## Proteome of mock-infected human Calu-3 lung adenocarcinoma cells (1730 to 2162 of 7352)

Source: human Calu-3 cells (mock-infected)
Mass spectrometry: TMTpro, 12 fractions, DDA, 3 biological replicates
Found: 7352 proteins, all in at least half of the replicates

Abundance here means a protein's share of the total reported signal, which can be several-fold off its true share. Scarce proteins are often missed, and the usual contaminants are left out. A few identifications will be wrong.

gene_name,protein_id,description,share (ppm)
STAT3,P40763,Signal transducer and activator of transcription 3,100
NUP62,P37198,Nuclear pore glycoprotein p62,100
MRPL58,Q14197,Large ribosomal subunit protein mL62,100
APRT,P07741,Adenine phosphoribosyltransferase,100
ABHD10,Q9NUJ1,"Palmitoyl-protein thioesterase ABHD10, mitochondrial",100
NANS,Q9NR45,N-acetylneuraminate-9-phosphate synthase,100
ANK3,Q12955,Ankyrin-3,100
EMC8,O43402,ER membrane protein complex subunit 8,100
ADSS2,P30520,Adenylosuccinate synthetase isozyme 2,100
CDK11B,P21127,Cyclin-dependent kinase 11B,100
UTP15,Q8TED0,U3 small nucleolar RNA-associated protein 15 homolog,100
H2BC26,Q8N257,Histone H2B type 3-B,100
AP1M2,Q9Y6Q5,AP-1 complex subunit mu-2,100
CSNK2B,P67870,Casein kinase II subunit beta,100
RBM15,Q96T37,RNA-binding protein 15,100
DCTN1,Q14203,Dynactin subunit 1,100
ARF4,P18085,ADP-ribosylation factor 4,100
CD46,P15529,Membrane cofactor protein,100
DAP3,P51398,Small ribosomal subunit protein mS29,100
RBM34,P42696,RNA-binding protein 34,100
ERGIC2,Q96RQ1,Endoplasmic reticulum-Golgi intermediate compartment protein 2,99
PPP1R8,Q12972,Nuclear inhibitor of protein phosphatase 1,99
RIC8A,Q9NPQ8,Chaperone Ric-8A,99
TOR1AIP2,Q8NFQ8,Torsin-1A-interacting protein 2,99
ILVBL,A1L0T0,2-hydroxyacyl-CoA lyase 2,99
TMEM106B,Q9NUM4,Transmembrane protein 106B,99
MRPS16,Q9Y3D3,Small ribosomal subunit protein bS16m,99
IDI1,Q13907,Isopentenyl-diphosphate Delta-isomerase 1,99
ARL1,P40616,ADP-ribosylation factor-like protein 1,99
TMEM97,Q5BJF2,Sigma intracellular receptor 2,99
UBE2I,P63279,SUMO-conjugating enzyme UBC9,99
ADK,P55263,Adenosine kinase,99
CDK5RAP3,Q96JB5,CDK5 regulatory subunit-associated protein 3,99
DRG1,Q9Y295,Developmentally-regulated GTP-binding protein 1,99
TMTC3,Q6ZXV5,Protein O-mannosyl-transferase TMTC3,98
NMD3,Q96D46,60S ribosomal export protein NMD3,98
BCL2L13,Q9BXK5,Bcl-2-like protein 13,98
NAP1L1,P55209,Nucleosome assembly protein 1-like 1,98
PLEKHA7,Q6IQ23,Pleckstrin homology domain-containing family A member 7,98
SKP1,P63208,S-phase kinase-associated protein 1,98
DNAJC13,O75165,DnaJ homolog subfamily C member 13,98
MTX1,Q13505,Metaxin-1,98
NAXE,Q8NCW5,NAD(P)H-hydrate epimerase,98
HGS,O14964,Hepatocyte growth factor-regulated tyrosine kinase substrate,98
EBP,Q15125,"3-beta-hydroxysteroid-Delta(8),Delta(7)-isomerase",98
TACC1,O75410,Transforming acidic coiled-coil-containing protein 1,98
VAMP7,P51809,Vesicle-associated membrane protein 7,98
LARS2,Q15031,"Leucine--tRNA ligase, mitochondrial",98
NUP37,Q8NFH4,Nucleoporin Nup37,98
TRAM1,Q15629,Translocating chain-associated membrane protein 1,98
RFC1,P35251,Replication factor C subunit 1,98
AKAP8,O43823,A-kinase anchor protein 8,97
MRPS30,Q9NP92,Large ribosomal subunit protein mL65,97
SNX6,Q9UNH7,Sorting nexin-6,97
RBM27,Q9P2N5,RNA-binding protein 27,97
DSTN,P60981,Destrin,97
OTUB1,Q96FW1,Ubiquitin thioesterase OTUB1,97
COX6B1,P14854,Cytochrome c oxidase subunit 6B1,97
PRKAR1A,P10644,cAMP-dependent protein kinase type I-alpha regulatory subunit,97
NOC4L,Q9BVI4,Nucleolar complex protein 4 homolog,97
RACGAP1,Q9H0H5,Rac GTPase-activating protein 1,97
DDX47,Q9H0S4,Probable ATP-dependent RNA helicase DDX47,97
PIGS,Q96S52,GPI-anchor transamidase component PIGS,97
CETN2,P41208,Centrin-2,97
HLTF,Q14527,Helicase-like transcription factor,96
SAFB2,Q14151,Scaffold attachment factor B2,96
TAP1,Q03518,Antigen peptide transporter 1,96
TMEM30A,Q9NV96,Cell cycle control protein 50A,96
RB1,P06400,Retinoblastoma-associated protein,96
PGAP3,Q96FM1,GPI-specific phospholipase A2-like PGAP3,96
PNP,P00491,Purine nucleoside phosphorylase,96
TMF1,P82094,TATA element modulatory factor,96
COQ9,O75208,"Ubiquinone biosynthesis protein COQ9, mitochondrial",96
TPM4,P67936,Tropomyosin alpha-4 chain,96
NDUFA8,P51970,NADH dehydrogenase [ubiquinone] 1 alpha subcomplex subunit 8,96
MRPS18A,Q9NVS2,Large ribosomal subunit protein mL66,96
NIFK,Q9BYG3,MKI67 FHA domain-interacting nucleolar phosphoprotein,95
GRWD1,Q9BQ67,Glutamate-rich WD repeat-containing protein 1,95
PTK7,Q13308,Inactive tyrosine-protein kinase 7,95
FAM120A,Q9NZB2,Constitutive coactivator of PPAR-gamma-like protein 1,95
CRYBG1,Q9Y4K1,Beta/gamma crystallin domain-containing protein 1,95
ARGLU1,Q9NWB6,Arginine and glutamate-rich protein 1,95
LARP4B,Q92615,La-related protein 4B,95
FAR1,Q8WVX9,Fatty acyl-CoA reductase 1,95
ADGRG1,Q9Y653,Adhesion G-protein coupled receptor G1,95
NACA,Q13765,Nascent polypeptide-associated complex subunit alpha,95
PRP4K,Q13523,Serine/threonine-protein kinase PRP4 homolog,95
XPNPEP1,Q9NQW7,Xaa-Pro aminopeptidase 1,95
ACBD3,Q9H3P7,Golgi resident protein GCP60,95
ERLEC1,Q96DZ1,Endoplasmic reticulum lectin 1,95
LACTB,P83111,"Serine beta-lactamase-like protein LACTB, mitochondrial",95
PSMD5,Q16401,26S proteasome non-ATPase regulatory subunit 5,94
MRPS22,P82650,Small ribosomal subunit protein mS22,94
ROCK1,Q13464,Rho-associated protein kinase 1,94
RPL36,Q9Y3U8,Large ribosomal subunit protein eL36,94
CUL3,Q13618,Cullin-3,94
MRPS35,P82673,Small ribosomal subunit protein mS35,93
VWA8,A3KMH1,von Willebrand factor A domain-containing protein 8,93
NDUFB9,Q9Y6M9,NADH dehydrogenase [ubiquinone] 1 beta subcomplex subunit 9,93
NDUFAF4,Q9P032,NADH dehydrogenase [ubiquinone] 1 alpha subcomplex assembly factor 4,93
HDGFL2,Q7Z4V5,Hepatoma-derived growth factor-related protein 2,93
MRPS28,Q9Y2Q9,Small ribosomal subunit protein bS1m,93
PCBP2,Q15366,Poly(rC)-binding protein 2,93
NDUFA11,Q86Y39,NADH dehydrogenase [ubiquinone] 1 alpha subcomplex subunit 11,93
VAMP3,Q15836,Vesicle-associated membrane protein 3,93
ATRX,P46100,Transcriptional regulator ATRX,93
PAF1,Q8N7H5,RNA polymerase II-associated factor 1 homolog,93
SKIC8,Q9GZS3,Superkiller complex protein 8,93
MYEF2,Q9P2K5,Myelin expression factor 2,92
SH3KBP1,Q96B97,SH3 domain-containing kinase-binding protein 1,92
TSPAN6,O43657,Tetraspanin-6,92
TMED3,Q9Y3Q3,Transmembrane emp24 domain-containing protein 3,92
IPO4,Q8TEX9,Importin-4,92
WFS1,O76024,Wolframin,92
PGM2,Q96G03,Phosphopentomutase,92
EFHD2,Q96C19,EF-hand domain-containing protein D2,92
NUP188,Q5SRE5,Nucleoporin NUP188,92
FUCA1,P04066,Tissue alpha-L-fucosidase,92
PLPBP,O94903,Pyridoxal phosphate homeostasis protein,92
NPC1,O15118,NPC intracellular cholesterol transporter 1,92
DUT,P33316,"Deoxyuridine 5'-triphosphate nucleotidohydrolase, mitochondrial",92
QKI,Q96PU8,KH domain-containing RNA-binding protein QKI,92
NIP7,Q9Y221,60S ribosome subunit biogenesis protein NIP7 homolog,91
RAB8A,P61006,Ras-related protein Rab-8A,91
COIL,P38432,Coilin,91
GTF3C2,Q8WUA4,General transcription factor 3C polypeptide 2,91
FAM136A,Q96C01,Protein FAM136A,91
ZMYND8,Q9ULU4,MYND-type zinc finger-containing chromatin reader ZMYND8,91
AUP1,Q9Y679,Lipid droplet-regulating VLDL assembly factor AUP1,91
TPD52,P55327,Tumor protein D52,91
ESF1,Q9H501,ESF1 homolog,91
CLIP1,P30622,CAP-Gly domain-containing linker protein 1,91
KIF13B,Q9NQT8,Kinesin-like protein KIF13B,91
ADRM1,Q16186,Proteasomal ubiquitin receptor ADRM1,90
SNCA,P37840,Alpha-synuclein,90
HNRNPLL,Q8WVV9,Heterogeneous nuclear ribonucleoprotein L-like,90
RPL26,P61254,Large ribosomal subunit protein uL24,90
EARS2,Q5JPH6,"Nondiscriminating glutamyl-tRNA synthetase EARS2, mitochondrial",90
KIF4A,O95239,Chromosome-associated kinesin KIF4A,90
WDR82,Q6UXN9,WD repeat-containing protein 82,90
FSCN1,Q16658,Fascin,90
ARF5,P84085,ADP-ribosylation factor 5,90
L2HGDH,Q9H9P8,"L-2-hydroxyglutarate dehydrogenase, mitochondrial",90
RAB3GAP2,Q9H2M9,Rab3 GTPase-activating protein non-catalytic subunit,89
ELAC2,Q9BQ52,Zinc phosphodiesterase ELAC protein 2,89
PPT1,P50897,Palmitoyl-protein thioesterase 1,89
ABCF2,Q9UG63,ATP-binding cassette sub-family F member 2,89
REXO2,Q9Y3B8,"Oligoribonuclease, mitochondrial",89
CHMP2A,O43633,Charged multivesicular body protein 2a,89
RAB5IF,Q9BUV8,GEL complex subunit OPTI,89
NF2,P35240,Merlin,89
DHX29,Q7Z478,ATP-dependent RNA helicase DHX29,89
MYO18A,Q92614,Unconventional myosin-XVIIIa,89
PTBP3,O95758,Polypyrimidine tract-binding protein 3,89
SEC13,P55735,Protein SEC13 homolog,88
EHD4,Q9H223,EH domain-containing protein 4,88
SLC4A2,P04920,Anion exchange protein 2,88
CTPS1,P17812,CTP synthase 1,88
UBA6,A0AVT1,Ubiquitin-like modifier-activating enzyme 6,88
UCHL5,Q9Y5K5,Ubiquitin carboxyl-terminal hydrolase isozyme L5,88
ISY1,Q9ULR0,Pre-mRNA-splicing factor ISY1 homolog,88
HELLS,Q9NRZ9,Lymphoid-specific helicase,88
DIMT1,Q9UNQ2,Dimethyladenosine transferase,88
MRPS2,Q9Y399,Small ribosomal subunit protein uS2m,88
EPS8L2,Q9H6S3,Epidermal growth factor receptor kinase substrate 8-like protein 2,87
PCBD1,P61457,Pterin-4-alpha-carbinolamine dehydratase,87
STX5,Q13190,Syntaxin-5,87
SARG,Q9BW04,Specifically androgen-regulated gene protein,87
GLRX5,Q86SX6,"Glutaredoxin-related protein 5, mitochondrial",87
PTRH2,Q9Y3E5,"Peptidyl-tRNA hydrolase 2, mitochondrial",87
ACP6,Q9NPH0,Lysophosphatidic acid phosphatase type 6,87
ERG28,Q9UKR5,Ergosterol biosynthetic protein 28 homolog,87
LIG3,P49916,DNA ligase 3,87
SCPEP1,Q9HB40,Retinoid-inducible serine carboxypeptidase,87
AAAS,Q9NRG9,Aladin,87
THUMPD1,Q9NXG2,THUMP domain-containing protein 1,87
UTP6,Q9NYH9,U3 small nucleolar RNA-associated protein 6 homolog,87
CLDN3,O15551,Claudin-3,87
ISCU,Q9H1K1,Iron-sulfur cluster assembly enzyme ISCU,87
SLC39A7,Q92504,Zinc transporter SLC39A7,87
CTBP2,P56545,C-terminal-binding protein 2,86
GET3,O43681,ATPase GET3,86
NADK2,Q4G0N4,"NAD kinase 2, mitochondrial",86
ITGB6,P18564,Integrin beta-6,86
LCLAT1,Q6UWP7,Lysocardiolipin acyltransferase 1,86
TOMM7,Q9P0U1,Mitochondrial import receptor subunit TOM7 homolog,86
IST1,P53990,IST1 homolog,86
PDCD10,Q9BUL8,Programmed cell death protein 10,86
DDAH1,O94760,"N(G),N(G)-dimethylarginine dimethylaminohydrolase 1",86
TSG101,Q99816,Tumor susceptibility gene 101 protein,86
FAM50A,Q14320,Protein FAM50A,86
RNF40,O75150,E3 ubiquitin-protein ligase BRE1B,86
SORD,Q00796,Sorbitol dehydrogenase,86
LRBA,P50851,Lipopolysaccharide-responsive and beige-like anchor protein,86
NXF1,Q9UBU9,Nuclear RNA export factor 1,86
LMAN2L,Q9H0V9,VIP36-like protein,86
OCLN,Q16625,Occludin,85
NT5E,P21589,5'-nucleotidase,85
C1GALT1,Q9NS00,Glycoprotein-N-acetylgalactosamine 3-beta-galactosyltransferase 1,85
CYRIB,Q9NUQ9,CYFIP-related Rac1 interactor B,85
PDLIM7,Q9NR12,PDZ and LIM domain protein 7,85
HMGB3,O15347,High mobility group protein B3,85
SUGP2,Q8IX01,SURP and G-patch domain-containing protein 2,85
H2BC20P,Q6DN03,Putative histone H2B type 2-C,85
TMX2,Q9Y320,Thioredoxin-related transmembrane protein 2,85
TRIOBP,Q9H2D6,TRIO and F-actin-binding protein,85
PNPO,Q9NVS9,Pyridoxine-5'-phosphate oxidase,85
NUP54,Q7Z3B4,Nucleoporin p54,85
NT5C3A,Q9H0P0,Cytosolic 5'-nucleotidase 3A,85
PEPD,P12955,Xaa-Pro dipeptidase,84
PITPNB,P48739,Phosphatidylinositol transfer protein beta isoform,84
GPKOW,Q92917,G-patch domain and KOW motifs-containing protein,84
DHX38,Q92620,Pre-mRNA-splicing factor ATP-dependent RNA helicase PRP16,84
CEMIP2,Q9UHN6,Cell surface hyaluronidase CEMIP2,84
ZYX,Q15942,Zyxin,84
NSD3,Q9BZ95,Histone-lysine N-methyltransferase NSD3,84
KIF2A,O00139,Kinesin-like protein KIF2A,84
PALS2,Q9NZW5,Protein PALS2,84
THOC3,Q96J01,THO complex subunit 3,84
RPA2,P15927,Replication protein A 32 kDa subunit,84
NBN,O60934,Nibrin,84
THOP1,P52888,Thimet oligopeptidase,83
NUP43,Q8NFH3,Nucleoporin Nup43,83
DHTKD1,Q96HY7,2-oxoadipate dehydrogenase complex component E1,83
MRPL22,Q9NWU5,Large ribosomal subunit protein uL22m,83
ATXN2,Q99700,Ataxin-2,83
GNAI2,P04899,Guanine nucleotide-binding protein G(i) subunit alpha-2,83
NAPG,Q99747,Gamma-soluble NSF attachment protein,83
NCOR2,Q9Y618,Nuclear receptor corepressor 2,83
SLC27A4,Q6P1M0,Long-chain fatty acid transport protein 4,83
IRF2BP2,Q7Z5L9,Interferon regulatory factor 2-binding protein 2,83
FOXK1,P85037,Forkhead box protein K1,83
KDSR,Q06136,3-ketodihydrosphingosine reductase,83
SYNGR2,O43760,Synaptogyrin-2,83
LSM2,Q9Y333,U6 snRNA-associated Sm-like protein LSm2,83
ANAPC7,Q9UJX3,Anaphase-promoting complex subunit 7,82
NDUFB6,O95139,NADH dehydrogenase [ubiquinone] 1 beta subcomplex subunit 6,82
NUDCD1,Q96RS6,NudC domain-containing protein 1,82
MCAT,Q8IVS2,"Malonyl-CoA-acyl carrier protein transacylase, mitochondrial",82
MRPS26,Q9BYN8,Small ribosomal subunit protein mS26,82
AKR1B10,O60218,Aldo-keto reductase family 1 member B10,82
UFSP2,Q9NUQ7,Ufm1-specific protease 2,82
AGPAT1,Q99943,1-acyl-sn-glycerol-3-phosphate acyltransferase alpha,82
HS2ST1,Q7LGA3,Heparan sulfate 2-O-sulfotransferase 1,82
ZC3H11A,O75152,Zinc finger CCCH domain-containing protein 11A,82
ESD,P10768,S-formylglutathione hydrolase,82
RPAP3,Q9H6T3,RNA polymerase II-associated protein 3,82
VEZT,Q9HBM0,Vezatin,82
FA2H,Q7L5A8,Fatty acid 2-hydroxylase,81
GALNT5,Q7Z7M9,Polypeptide N-acetylgalactosaminyltransferase 5,81
FDXR,P22570,"NADPH:adrenodoxin oxidoreductase, mitochondrial",81
RBMXL1,Q96E39,"RNA binding motif protein, X-linked-like-1",81
HPDL,Q96IR7,4-hydroxyphenylpyruvate dioxygenase-like protein,81
UBR5,O95071,E3 ubiquitin-protein ligase UBR5,81
SRSF5,Q13243,Serine/arginine-rich splicing factor 5,81
NDUFV2,P19404,"NADH dehydrogenase [ubiquinone] flavoprotein 2, mitochondrial",81
C6orf132,Q5T0Z8,Uncharacterized protein C6orf132,81
SLC1A5,Q15758,Neutral amino acid transporter B(0),81
PPP1CA,P62136,Serine/threonine-protein phosphatase PP1-alpha catalytic subunit,81
COPS6,Q7L5N1,COP9 signalosome complex subunit 6,81
GHITM,Q9H3K2,Growth hormone-inducible transmembrane protein,81
TRRAP,Q9Y4A5,Transformation/transcription domain-associated protein,81
C1GALT1C1,Q96EU7,C1GALT1-specific chaperone 1,81
TUBB6,Q9BUF5,Tubulin beta-6 chain,81
MAP7,Q14244,Ensconsin,81
CES1,P23141,Liver carboxylesterase 1,80
RPRD1B,Q9NQG5,Regulation of nuclear pre-mRNA domain-containing protein 1B,80
ST14,Q9Y5Y6,Suppressor of tumorigenicity 14 protein,80
BPNT1,O95861,"3'(2'),5'-bisphosphate nucleotidase 1",80
SCAMP3,O14828,Secretory carrier-associated membrane protein 3,80
NOP53,Q9NZM5,Ribosome biogenesis protein NOP53,80
ACTL8,Q9H568,Actin-like protein 8,80
DDX41,Q9UJV9,Probable ATP-dependent RNA helicase DDX41,80
UTP11,Q9Y3A2,Probable U3 small nucleolar RNA-associated protein 11,80
RRP9,O43818,U3 small nucleolar RNA-interacting protein 2,80
TKFC,Q3LXA3,Triokinase/FMN cyclase,80
DDRGK1,Q96HY6,DDRGK domain-containing protein 1,79
GRB2,P62993,Growth factor receptor-bound protein 2,79
MRPL24,Q96A35,Large ribosomal subunit protein uL24m,79
SPG7,Q9UQ90,Mitochondrial inner membrane m-AAA protease component paraplegin,79
MYADM,Q96S97,Myeloid-associated differentiation marker,79
GPS1,Q13098,COP9 signalosome complex subunit 1,79
BRD4,O60885,Bromodomain-containing protein 4,79
GLYR1,Q49A26,Cytokine-like nuclear factor N-PAC,79
AKR1A1,P14550,Aldo-keto reductase family 1 member A1,79
SCARB1,Q8WTV0,Scavenger receptor class B member 1,79
RPLP1,P05386,Large ribosomal subunit protein P1,79
CFTR,P13569,Cystic fibrosis transmembrane conductance regulator,79
ABCC1,P33527,Multidrug resistance-associated protein 1,79
SARS1,P49591,"Serine--tRNA ligase, cytoplasmic",79
ATP6V1B2,P21281,"V-type proton ATPase subunit B, brain isoform",79
MAD2L1,Q13257,Mitotic spindle assembly checkpoint protein MAD2A,79
TXNRD2,Q9NNW7,"Thioredoxin reductase 2, mitochondrial",79
XPNPEP3,Q9NQH7,Xaa-Pro aminopeptidase 3,79
DHX37,Q8IY37,Probable ATP-dependent RNA helicase DHX37,79
SEC23B,Q15437,Protein transport protein Sec23B,79
SMPD4,Q9NXE4,Sphingomyelin phosphodiesterase 4,79
PIK3C2A,O00443,Phosphatidylinositol 4-phosphate 3-kinase C2 domain-containing subunit alpha,79
NOL7,Q9UMY1,U3 small nucleolar RNA-associated protein NOL7,79
PPWD1,Q96BP3,Peptidylprolyl isomerase domain and WD repeat-containing protein 1,79
VBP1,P61758,Prefoldin subunit 3,79
LMF2,Q9BU23,Lipase maturation factor 2,79
RRM2,P31350,Ribonucleoside-diphosphate reductase subunit M2,78
ALDH1A1,P00352,Aldehyde dehydrogenase 1A1,78
AGL,P35573,Glycogen debranching enzyme,78
TRNT1,Q96Q11,"CCA tRNA nucleotidyltransferase 1, mitochondrial",78
PREB,Q9HCU5,Guanine nucleotide-exchange factor SEC12,78
GTF3C5,Q9Y5Q8,General transcription factor 3C polypeptide 5,78
EXOSC2,Q13868,Exosome complex component RRP4,78
ALG1,Q9BT22,Chitobiosyldiphosphodolichol beta-mannosyltransferase,78
TXNRD1,Q16881,"Thioredoxin reductase 1, cytoplasmic",78
VPS29,Q9UBQ0,Vacuolar protein sorting-associated protein 29,78
POLD1,P28340,DNA polymerase delta catalytic subunit,78
MRPL40,Q9NQ50,Large ribosomal subunit protein mL40,78
CHMP4B,Q9H444,Charged multivesicular body protein 4b,78
MIA2,Q96PC5,Melanoma inhibitory activity protein 2,78
PRORP,O15091,Mitochondrial ribonuclease P catalytic subunit,78
TTC19,Q6DKK2,"Tetratricopeptide repeat protein 19, mitochondrial",78
ITM2B,Q9Y287,Integral membrane protein 2B,77
SMARCB1,Q12824,SWI/SNF-related matrix-associated actin-dependent regulator of chromatin subfamily B member 1,77
CTSS,P25774,Cathepsin S,77
RPS6KA3,P51812,Ribosomal protein S6 kinase alpha-3,77
RUSF1,Q96GQ5,RUS family member 1,77
TES,Q9UGI8,Testin,77
HSPA4L,O95757,Heat shock 70 kDa protein 4L,77
RBBP6,Q7Z6E9,E3 ubiquitin-protein ligase RBBP6,77
WDR18,Q9BV38,WD repeat-containing protein 18,77
VIRMA,Q69YN4,Protein virilizer homolog,77
CDK12,Q9NYV4,Cyclin-dependent kinase 12,77
MARCKSL1,P49006,MARCKS-related protein,77
DIS3,Q9Y2L1,Exosome complex exonuclease RRP44,77
PEX3,P56589,Peroxisomal biogenesis factor 3,77
RBM12B,Q8IXT5,RNA-binding protein 12B,77
HPRT1,P00492,Hypoxanthine-guanine phosphoribosyltransferase,77
KIFC1,Q9BW19,Kinesin-like protein KIFC1,77
NKRF,O15226,NF-kappa-B-repressing factor,76
DAG1,Q14118,Dystroglycan 1,76
DNM2,P50570,Dynamin-2,76
POLR1E,Q9GZS1,DNA-directed RNA polymerase I subunit RPA49,76
RAB5A,P20339,Ras-related protein Rab-5A,76
PSMB8,P28062,Proteasome subunit beta type-8,76
RRP7A,Q9Y3A4,Ribosomal RNA-processing protein 7 homolog A,76
DENR,O43583,Density-regulated protein,76
DCDC2,Q9UHG0,Doublecortin domain-containing protein 2,76
ARFGAP3,Q9NP61,ADP-ribosylation factor GTPase-activating protein 3,76
RPS28,P62857,Small ribosomal subunit protein eS28,76
CHDH,Q8NE62,"Choline dehydrogenase, mitochondrial",76
AKR7A2,O43488,Aflatoxin B1 aldehyde reductase member 2,76
CDC27,P30260,Cell division cycle protein 27 homolog,76
ENAH,Q8N8S7,Protein enabled homolog,76
GOLGA5,Q8TBA6,Golgin subfamily A member 5,76
ATP6V1E1,P36543,V-type proton ATPase subunit E 1,76
PRC1,O43663,Protein regulator of cytokinesis 1,76
EPB41L1,Q9H4G0,Band 4.1-like protein 1,76
PAFAH1B3,Q15102,Platelet-activating factor acetylhydrolase IB subunit alpha1,75
LRP2,P98164,Low-density lipoprotein receptor-related protein 2,75
SCAMP1,O15126,Secretory carrier-associated membrane protein 1,75
DERL1,Q9BUN8,Derlin-1,75
NDUFA13,Q9P0J0,NADH dehydrogenase [ubiquinone] 1 alpha subcomplex subunit 13,75
CYP24A1,Q07973,"1,25-dihydroxyvitamin D(3) 24-hydroxylase, mitochondrial",75
TRMT6,Q9UJA5,tRNA (adenine(58)-N(1))-methyltransferase non-catalytic subunit TRM6,75
UNC45A,Q9H3U1,Protein unc-45 homolog A,75
MFN2,O95140,Mitofusin-2,75
GCDH,Q92947,"Glutaryl-CoA dehydrogenase, mitochondrial",75
SNX27,Q96L92,Sorting nexin-27,75
EMG1,Q92979,Ribosomal RNA small subunit methyltransferase NEP1,75
SYNJ2BP,P57105,Synaptojanin-2-binding protein,75
PFKL,P17858,"ATP-dependent 6-phosphofructokinase, liver type",75
NOL9,Q5SY16,Polynucleotide 5'-hydroxyl-kinase NOL9,75
GTF2F2,P13984,General transcription factor IIF subunit 2,75
NAP1L4,Q99733,Nucleosome assembly protein 1-like 4,74
NDUFS8,O00217,"NADH dehydrogenase [ubiquinone] iron-sulfur protein 8, mitochondrial",74
CUL5,Q93034,Cullin-5,74
UBE2V1,Q13404,Ubiquitin-conjugating enzyme E2 variant 1,74
NLRP2,Q9NX02,"NACHT, LRR and PYD domains-containing protein 2",74
PAPOLA,P51003,Poly(A) polymerase alpha,74
ARPC5L,Q9BPX5,Actin-related protein 2/3 complex subunit 5-like protein,74
PEX14,O75381,Peroxisomal membrane protein PEX14,74
LIG1,P18858,DNA ligase 1,74
SEC16A,O15027,Protein transport protein Sec16A,73
POLR2H,P52434,"DNA-directed RNA polymerases I, II, and III subunit RPABC3",73
SNX5,Q9Y5X3,Sorting nexin-5,73
ANP32E,Q9BTT0,Acidic leucine-rich nuclear phosphoprotein 32 family member E,73
PGP,A6NDG6,Glycerol-3-phosphate phosphatase,73
STXBP3,O00186,Syntaxin-binding protein 3,73
P3H1,Q32P28,Prolyl 3-hydroxylase 1,73
PURA,Q00577,Transcriptional activator protein Pur-alpha,73
UCHL3,P15374,Ubiquitin carboxyl-terminal hydrolase isozyme L3,73
CDIPT,O14735,CDP-diacylglycerol--inositol 3-phosphatidyltransferase,73
NRDC,O43847,Nardilysin,73
SDAD1,Q9NVU7,Protein SDA1 homolog,73
BAZ2A,Q9UIF9,Bromodomain adjacent to zinc finger domain protein 2A,73
TEX10,Q9NXF1,Testis-expressed protein 10,73
RASA1,P20936,Ras GTPase-activating protein 1,72
CLCC1,Q96S66,Chloride channel CLIC-like protein 1,72
CRNKL1,Q9BZJ0,Crooked neck-like protein 1,72
DNAJC11,Q9NVH1,DnaJ homolog subfamily C member 11,72
GALNT6,Q8NCL4,Polypeptide N-acetylgalactosaminyltransferase 6,72
FAM83B,Q5T0W9,Protein FAM83B,72
COL18A1,P39060,Collagen alpha-1(XVIII) chain,72
PBXIP1,Q96AQ6,Pre-B-cell leukemia transcription factor-interacting protein 1,72
ILKAP,Q9H0C8,Integrin-linked kinase-associated serine/threonine phosphatase 2C,72
PACSIN3,Q9UKS6,Protein kinase C and casein kinase substrate in neurons protein 3,72
PHF14,O94880,PHD finger protein 14,72
EIF6,P56537,Eukaryotic translation initiation factor 6,72
EIF3J,O75822,Eukaryotic translation initiation factor 3 subunit J,72
MRPL17,Q9NRX2,Large ribosomal subunit protein bL17m,72
SLC44A2,Q8IWA5,Choline transporter-like protein 2,72
SF3B4,Q15427,Splicing factor 3B subunit 4,72
GCC2,Q8IWJ2,GRIP and coiled-coil domain-containing protein 2,72
UBXN4,Q92575,UBX domain-containing protein 4,72
CLIC4,Q9Y696,Chloride intracellular channel protein 4,72
RTN4IP1,Q8WWV3,"NAD(P)H oxidoreductase RTN4IP1, mitochondrial",72
ATL2,Q8NHH9,Atlastin-2,72
UTP18,Q9Y5J1,U3 small nucleolar RNA-associated protein 18 homolog,72
ACTR1A,P61163,Alpha-centractin,71
CSTB,P04080,Cystatin-B,71
CD74,P04233,HLA class II histocompatibility antigen gamma chain,71
CNBP,P62633,CCHC-type zinc finger nucleic acid binding protein,71
DIABLO,Q9NR28,Diablo IAP-binding mitochondrial protein,71
TIMM17B,O60830,Mitochondrial import inner membrane translocase subunit Tim17-B,71
EXOSC7,Q15024,Exosome complex component RRP42,71
H1-3,P16402,Histone H1.3,71
CHD1,O14646,Chromodomain-helicase-DNA-binding protein 1,71
DOCK9,Q9BZ29,Dedicator of cytokinesis protein 9,71
PLEKHA5,Q9HAU0,Pleckstrin homology domain-containing family A member 5,71
ATAD2,Q6PL18,ATPase family AAA domain-containing protein 2,71
PGLS,O95336,6-phosphogluconolactonase,71
PCNP,Q8WW12,PEST proteolytic signal-containing nuclear protein,71
RFC5,P40937,Replication factor C subunit 5,71
REEP3,Q6NUK4,Receptor expression-enhancing protein 3,71
PEF1,Q9UBV8,Peflin,70
LY75,O60449,Lymphocyte antigen 75,70